== Two component transcriptional regulator, LuxR family (Fjoh_1791) in Flavobacterium johnsoniae ==

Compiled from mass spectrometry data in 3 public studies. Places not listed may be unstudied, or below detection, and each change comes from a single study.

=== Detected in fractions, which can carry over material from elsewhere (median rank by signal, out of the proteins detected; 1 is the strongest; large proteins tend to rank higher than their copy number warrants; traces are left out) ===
- cultured cells, outer membrane	no. 100 of 1800 (1 study)
- cultured cells, membranes	no. 280 of 1700 (2 studies, 61 to 510)
- cultured cells, soluble fraction	no. 360 of 2400 (1 study)